Title: HACL – 2-hydroxyacyl-CoA lyase in Arabidopsis thaliana [Q9LF46]

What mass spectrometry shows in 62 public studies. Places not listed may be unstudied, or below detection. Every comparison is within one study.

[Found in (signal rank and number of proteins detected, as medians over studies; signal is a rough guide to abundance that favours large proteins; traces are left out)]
  cell suspension culture: #450 of 4800 (1 study)
  embryo: #330 of 1900 (1 study)
  root: #610 of 5700 (6 studies, 230 to 1100)
  seedling (Arabidopsis thaliana with Actinacidiphila cocklensis): #430 of 2400 (1 study)
  seedling (Arabidopsis thaliana with Actinacidiphila bryophytorum): #440 of 2400 (1 study)
  leaf epidermis (Arabidopsis thaliana with Fusarium graminearum): #600 of 3600 (1 study)
  whole plant: #710 of 4600 (5 studies, 440 to 4000)
  leaf epidermis: #680 of 3700 (1 study)
  seed: #480 of 1400 (3 studies, 270 to 530)
  seedling: #830 of 4000 (19 studies, middle half 670 to 1100)
  dry seed: #790 of 2800 (1 study)
  cultured cells: #900 of 3500 (3 studies, 330 to 1100)
  leaf: #1100 of 2900 (10 studies, middle half 870 to 1400)
  shoot: #1600 of 4400 (5 studies, 240 to 2000)
  rosette: #1700 of 3800 (3 studies, 880 to 1800)
  mature pollen: #2300 of 3700 (1 study)

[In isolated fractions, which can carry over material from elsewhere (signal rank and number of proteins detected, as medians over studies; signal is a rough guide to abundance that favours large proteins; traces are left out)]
  hypocotyl, cytosol: #190 of 2900 (1 study)
  cell suspension culture, soluble fraction: #370 of 6000 (1 study)
  cotyledon, soluble fraction: #500 of 1800 (1 study)
  seed, monosomes: #1200 of 6300 (1 study)
  seed, polysomes: #1100 of 5300 (1 study)

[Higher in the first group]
  hypk-1 mutant vs wild type — leaves of Arabidopsis thaliana plants — 1.7x (n=3)
  hypk-3 mutant vs wild type — leaves of Arabidopsis thaliana plants — 1.7x (n=3)
  amiNAA10 knockdown vs wild type — leaves of Arabidopsis thaliana — 2.3x (n=3)
  amiNAA15 knockdown vs wild type — leaves of Arabidopsis thaliana — 1.7x (n=3)
  Cvi-0 vs Col-0, imbibed seeds, monosomal fraction — seeds of Arabidopsis thaliana accession Cvi-0 vs seeds of Arabidopsis thaliana accession Col-0 — 2x (n=3)
  flg22 (16 h) vs untreated — 10-day-old Arabidopsis thaliana Col-0 seedlings grown in liquid culture — 2x (n=3)
  150 mM NaCl for 2 days vs untreated, in Col-0 — seedlings of Arabidopsis thaliana Col-0 — 3.2x (n=3)
  150 mM NaCl for 2 days vs untreated, in bes1-D — seedlings of Arabidopsis thaliana bes1-D mutant — 2.8x (n=3)
  snap33-1 mutant vs wild type — 12-day-old Arabidopsis thaliana seedlings — 1.6x (n=3)
  var1-1 mutant vs wild type, under cold stress at 12 °C — whole Arabidopsis thaliana plants — 1.8x (n=3)
  nitrogen starvation vs control with nitrogen — Arabidopsis thaliana Col-0 plants — 1.9x (n=4)
  carbon starvation vs control with carbon, in atg5 knockout — Arabidopsis thaliana plants — 1.7x (n=4)
  nitrogen starvation vs control with nitrogen, in atg5 knockout — Arabidopsis thaliana plants — 2x (n=4)
  nitrogen starvation vs control with nitrogen, in atg7 knockout — Arabidopsis thaliana plants — 2.2x (n=4); this study has 2 more such comparisons

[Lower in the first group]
  48 h vs 26 h after imbibition — seeds of Arabidopsis thaliana Col-0 — 2.7x (n=3)

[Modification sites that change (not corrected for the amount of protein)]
  K215 ubiquitination (K-ε-GG) (Q9LF46): dexamethasone (10 µM, 6 h, VND7 induction) vs mock, in VND7-VP16-GR line — 10-day-old Arabidopsis thaliana seedlings — 2.6x lower (n=4)